atp8 – H(+)-transporting two-sector ATPase, Zea mays

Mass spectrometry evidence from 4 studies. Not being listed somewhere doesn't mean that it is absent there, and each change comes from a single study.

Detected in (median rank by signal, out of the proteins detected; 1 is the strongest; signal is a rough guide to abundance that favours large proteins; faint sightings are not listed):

  root; no. 330 of 1600 (4 studies, 290 to 550)
  leaf; no. 880 of 1500 (1 study)

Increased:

  PEG osmotic stress vs control in sensitive line [leaves of popcorn maize seedlings of the osmotic-sensitive inbred line 1877-3]: 1.9x (n=3)